# Mus musculus Ndufs5 NADH dehydrogenase [ubiquinone] iron-sulfur protein 5 (entries 1 to 215 of 431)

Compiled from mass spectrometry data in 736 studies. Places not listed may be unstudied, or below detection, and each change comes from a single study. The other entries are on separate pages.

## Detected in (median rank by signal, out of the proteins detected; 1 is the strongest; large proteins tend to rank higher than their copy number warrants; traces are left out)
intestinal crypts; #150 of 4100 (1 study)
frontal cortex; #180 of 4200 (3 studies, 85 to 940)
right ventricle; #220 of 4800 (4 studies, 160 to 270)
left ventricle; #220 of 4700 (6 studies, 150 to 250)
left atrium; #250 of 5300 (2 studies, 170 to 330)
adipose tissue; #300 of 6500 (1 study)
right atrium; #280 of 5500 (2 studies, 200 to 360)
heart; #220 of 3400 (37 studies, middle half 180 to 290)
skeletal muscle fibers; #150 of 1500 (3 studies, 130 to 180)
Purkinje cells; #220 of 2600 (1 study)
heart left ventricle; #230 of 2500 (8 studies, middle half 200 to 430)
quadriceps muscle; #270 of 3100 (3 studies, 220 to 880)
brown adipose tissue; #330 of 4300 (11 studies, middle half 200 to 420)
cardiomyocytes; #200 of 1600 (4 studies, 140 to 260)
muscle-tendon junction; #310 of 3400 (1 study)
kidney tubules; #440 of 6100 (2 studies, 390 to 490)
hypothalamus; #420 of 5000 (8 studies, middle half 350 to 600)
gastric epithelial cells; #410 of 4400 (1 study)
soleus muscle; #330 of 2700 (9 studies, middle half 280 to 450)
heart infarct border zone; #340 of 2900 (1 study)
tibialis anterior muscle; #280 of 1900 (4 studies, 230 to 320)
liver-recruited macrophages; #460 of 4600 (1 study)
muscle; #400 of 3500 (3 studies, 360 to 610)
skeletal muscle; #400 of 3200 (17 studies, middle half 320 to 510)
extensor digitorum longus muscle; #420 of 3400 (2 studies, 300 to 550)
kidney; #520 of 4800 (26 studies, middle half 370 to 720)
gastrocnemius muscle; #410 of 3100 (6 studies, 240 to 830)
small intestine epithelium; #500 of 4200 (2 studies, 480 to 520)
intestinal epithelial cells; #700 of 7300 (1 study)
gonadal white adipocytes; #730 of 7600 (1 study)
glomerulus; #560 of 4200 (3 studies, 400 to 1500)
triceps brachii muscle; #400 of 2000 (1 study)
circle of Willis; #570 of 4000 (1 study)
intestine; #800 of 7600 (3 studies, 560 to 1400)
striatum; #630 of 4600 (10 studies, middle half 500 to 720)
cerebellum; #540 of 3300 (12 studies, middle half 310 to 670)
splenic red pulp macrophages; #780 of 6400 (1 study)
brain endothelial cells; #590 of 3700 (6 studies, 430 to 1100)
hepatocytes; #620 of 3900 (5 studies, 230 to 2000)
plantaris muscle; #170 of 300 (1 study)
cortical GFP-negative cells; #680 of 4700 (1 study)
primary hepatocytes; #700 of 4900 (2 studies, 490 to 920)
motor cortex; #480 of 2100 (1 study)
cardiac outflow tract; #830 of 6200 (1 study)
astrocytes; #880 of 6800 (2 studies, 160 to 1600)
brainstem; #750 of 5000 (2 studies, 460 to 1000)
marginal zone B cells; #760 of 4900 (1 study)
kidney cortex; #440 of 1700 (1 study)
splenic marginal zone B cells; #760 of 4900 (1 study)
pancreatic epithelial cells; #800 of 5400 (1 study)
jejunum; #900 of 6700 (2 studies, 760 to 1000)
brain; #780 of 5100 (43 studies, middle half 650 to 1300)
pancreatic cancer cells; #940 of 7100 (1 study)
peritoneal macrophages; #920 of 6800 (1 study)
thoracic aorta; #990 of 7900 (1 study)
subcutaneous adipose tissue; #890 of 6200 (2 studies, 680 to 1100)
submandibular gland; #700 of 3900 (1 study)
pancreas; #980 of 7400 (2 studies, 730 to 1200)
thalamus; #830 of 5200 (2 studies, 450 to 1200)
epididymal white adipose tissue; #800 of 4800 (5 studies, 570 to 2000)
hippocampus; #770 of 4100 (47 studies, middle half 640 to 990)
tendon; #740 of 3600 (1 study)
cortex; #820 of 4200 (3 studies, 420 to 1100)
stomach; #1100 of 7700 (3 studies, 570 to 1100)
corpus callosum; #920 of 5100 (2 studies, 820 to 1000)
sperm; #840 of 4200 (3 studies, 550 to 920)
medial forebrain bundle; #500 of 1500 (1 study)
C2C12 myotubes; #810 of 3700 (4 studies, 350 to 1800)
heart endothelial cells; #380 of 820 (1 study)
macrophages; #1000 of 5500 (2 studies, 700 to 1300)
caudate putamen; #520 of 1500 (1 study)
type II pneumocytes; #550 of 1600 (1 study)
large intestine; #1200 of 7300 (1 study)
small intestine; #1200 of 6900 (1 study)
liver; #970 of 4800 (87 studies, middle half 780 to 1500)
cultured microglia; #1200 of 7000 (1 study)
ventral mesencephalon; #550 of 1500 (1 study)
hippocampal CA pyramidal cell layer; #900 of 3800 (1 study)
cerebral cortex; #1000 of 5000 (13 studies, middle half 570 to 1300)
microglia; #1100 of 6000 (9 studies, middle half 1100 to 1200)
thymus; #1300 of 7800 (3 studies, 1200 to 4600)
visceral adipose tissue; #1200 of 6300 (2 studies)
small cell lung cancer cells; #1200 of 5700 (1 study)
dentate gyrus granule cell layer; #940 of 3700 (1 study)
renal proximal tubule cells; #690 of 2000 (1 study)
sublingual gland; #990 of 3900 (1 study)
pancreatic islets; #1300 of 5900 (5 studies, 770 to 1600)
skeletal muscle endothelial cells; #460 of 810 (1 study)
spinal cord; #950 of 3300 (5 studies, 330 to 1000)
colon epithelial cells; #1300 of 5800 (4 studies, 560 to 2300)
cone photoreceptors; #570 of 1100 (1 study)
embryonic cerebral cortex; #1300 of 6200 (2 studies, 1100 to 1500)
CD4+ T cells; #1400 of 6600 (6 studies, 830 to 3300)
nucleus accumbens; #670 of 1500 (3 studies, 480 to 680)
cecum; #1100 of 4200 (1 study)
rectus femoris muscle; #900 of 2700 (1 study)
ventral tegmental area; #1000 of 3200 (1 study)
primary neurons; #1700 of 9200 (1 study)
mast cells; #1400 of 6600 (1 study)
neural retina; #1400 of 6200 (2 studies)
hippocampal neurons; #1500 of 7300 (2 studies, 1300 to 1800)
bone marrow; #1500 of 6200 (3 studies, 460 to 3300)
aorta; #1200 of 4400 (3 studies, 440 to 2000)
subcutaneous white adipose tissue; #1400 of 6100 (3 studies, 610 to 3500)
Paneth cells (Mus musculus with Salmonella enterica); #1300 of 4600 (1 study)
immortalized bone marrow-derived macrophages; #1200 of 4300 (4 studies, 980 to 1700)
diaphragm; #1500 of 6100 (1 study)
oocytes and preimplantation embryos; #960 of 2600 (1 study)
olfactory bulb; #1100 of 3600 (3 studies, 100 to 1200)
hematopoietic progenitor cells; #1500 of 6600 (1 study)
forepaw; #810 of 1800 (1 study)
neural stem cells; #1200 of 4000 (3 studies, 720 to 2200)
Paneth cells; #1300 of 4600 (1 study)
BV-2 cells; #1500 of 6000 (3 studies, 870 to 3700)
MIN6 cells; #1500 of 5600 (2 studies, 640 to 2300)
cortico-hippocampal neurons; #1200 of 3800 (1 study)
blood progenitor cells; #1800 of 8300 (1 study)
colon; #1100 of 3300 (10 studies, middle half 940 to 1200)
bone marrow-derived dendritic cells (Mus musculus with Murine coronavirus); #1000 of 2600 (1 study)
RAW264.7 cells; #1500 of 5300 (3 studies, 1300 to 2100)
medial prefrontal cortex; #980 of 2400 (1 study)
dentate gyrus; #1200 of 3800 (2 studies, 520 to 2000)
kidney (Mus musculus with Mouse kidney parvovirus); #920 of 2100 (1 study)
retina; #1100 of 3100 (15 studies, middle half 860 to 1400)
leukemia stem cells; #1600 of 6100 (2 studies, 940 to 2200)
prostate; #1100 of 3100 (2 studies, 1100 to 1200)
flexor digitorum brevis muscle; #840 of 1700 (1 study)
cortical cultures; #1300 of 4200 (1 study)
ovary; #1700 of 6900 (2 studies, 1400 to 2000)
LSK hematopoietic stem and progenitor cells; #810 of 1500 (1 study)
dorsal root ganglion; #1800 of 7900 (3 studies, 1000 to 2600)
J774A.1 cells; #1600 of 5900 (1 study)
spleen; #1800 of 7000 (10 studies, middle half 1400 to 2000)
skin; #1600 of 5400 (2 studies, 1500 to 1600)
ileum (Mus musculus with Schistosoma mansoni); #690 of 1100 (1 study)
spinal cord stem cell cultures; #1500 of 4900 (1 study)
preMegE bone marrow progenitors; #1400 of 4200 (1 study)
spermatogonia; #1800 of 7300 (1 study)
Hoxb8 progenitor cells; #1500 of 4800 (1 study)
bone marrow-derived macrophages; #1700 of 6300 (6 studies, 1400 to 4600)
pluripotent stem cells; #1800 of 7000 (1 study)
T cells; #1700 of 6100 (3 studies, 1500 to 1900)
cultured hippocampal neurons; #1500 of 4400 (1 study)
neocortex; #1600 of 5100 (1 study)
cortical neurons; #1600 of 5500 (7 studies, 1500 to 3400)
Hoxb8-derived macrophages; #1500 of 4300 (1 study)
colon (Mus musculus with Citrobacter rodentium); #1500 of 4700 (1 study)
spleen B cells; #1700 of 5900 (2 studies, 1600 to 1800)
small mesenteric artery; #740 of 1100 (1 study)
tenocytes; #1800 of 6200 (1 study)
primary myoblasts; #1600 of 5000 (2 studies, 1200 to 2000)
pelvis; #1800 of 6100 (1 study)
prefrontal cortex; #1700 of 5600 (4 studies, 990 to 2500)
Y1 cells; #1300 of 3400 (1 study)
sciatic nerve; #1900 of 6700 (4 studies, 1300 to 3700)
preCFU-E bone marrow progenitors; #1600 of 4400 (1 study)
distal colon; #1800 of 6000 (1 study)
cortical cultures (Mus musculus with Human alphaherpesvirus 1); #1500 of 4100 (1 study)
gonadal adipose tissue; #1900 of 6400 (1 study)
forearm bone; #1900 of 6400 (1 study)
osteoclasts; #1400 of 3400 (1 study)
ileum; #1500 of 3600 (2 studies, 720 to 2200)
somites; #2100 of 7500 (1 study)
colon epithelium (Mus musculus with Citrobacter rodentium); #1900 of 6300 (1 study)
mesangial cells; #1400 of 3500 (1 study)
round spermatids; #1900 of 6100 (2 studies, 1700 to 2100)
proximal colon; #1900 of 5900 (1 study)
IMG microglial cells; #2200 of 7700 (2 studies, 2100 to 2300)
intestinal organoids; #1700 of 4600 (3 studies, 1300 to 2000)
calvarial osteoblasts; #1800 of 4800 (1 study)
embryonic fibroblasts; #2000 of 5900 (22 studies, middle half 1600 to 3000)
CD8+ T cells; #2100 of 6600 (13 studies, middle half 1500 to 2800)
anterior presomitic mesoderm; #2200 of 7500 (1 study)
paw skin; #2100 of 6900 (2 studies, 1900 to 2400)
bone marrow monocytes; #1700 of 4100 (1 study)
NCU10K cells; #1600 of 3600 (1 study)
muscle stem cells; #2000 of 5900 (2 studies, 1400 to 2700)
bone marrow pro/pre-B cells; #1700 of 4200 (1 study)
hepatoma cells; #2500 of 8600 (1 study)
Neuro-2a cells; #2300 of 7200 (2 studies, 1200 to 3300)
testis; #2100 of 5900 (7 studies, 990 to 4700)
fetal liver HSPCs; #1600 of 3800 (1 study)
mixed forebrain culture; #1500 of 3300 (1 study)
podocytes; #1600 of 3500 (1 study)
lung; #2000 of 5700 (17 studies, middle half 1500 to 2400)
Ba/F3 cells; #2000 of 5300 (2 studies, 1600 to 2300)
kidney medullary cells; #1800 of 4200 (1 study)
fibroblasts; #2200 of 6400 (2 studies)
NIH-3T3 cells; #2300 of 6800 (3 studies, 1700 to 2800)
superior mesenteric artery; #1400 of 2400 (1 study)
alveolar macrophages; #1800 of 4000 (1 study)
iKras PDAC cells; #2000 of 5100 (1 study)
peritoneal exudate cells; #1900 of 4700 (1 study)
oocytes; #1700 of 3700 (3 studies, 1100 to 2400)
forebrain; #1900 of 4700 (2 studies, 1300 to 2600)
femur; #2300 of 6200 (1 study)
spleen T cells; #1600 of 3300 (1 study)
bone marrow-derived dendritic cells; #1500 of 2900 (2 studies, 1000 to 2100)
pericytes; #2000 of 5000 (1 study)
γδT17 cells; #2200 of 6100 (1 study)
posterior presomitic mesoderm; #2500 of 7400 (1 study)
glomerular endothelial cells; #1800 of 4000 (1 study)
preosteoclasts; #2200 of 5600 (1 study)
reticulocytes; #1300 of 1900 (1 study)
spinal cord macrophages; #2700 of 8400 (1 study)
back skin; #1800 of 3600 (1 study)
forebrain excitatory neurons; #2100 of 4700 (1 study)
mIMCD-3 cells; #2100 of 4700 (1 study)
full-grown oocytes; #1500 of 2200 (1 study)
reprogrammed hepatocytes; #1900 of 3800 (1 study)
AML12 cells; #2400 of 5800 (2 studies, 1900 to 2900)
activated CD4+ T cells; #2200 of 4600 (2 studies, 2100 to 2300)
B cells; #2200 of 4700 (2 studies, 2000 to 2400)
C2C12 cells; #2500 of 6100 (2 studies, 2300 to 2700)
alveolar type 2 cells; #2000 of 3700 (1 study)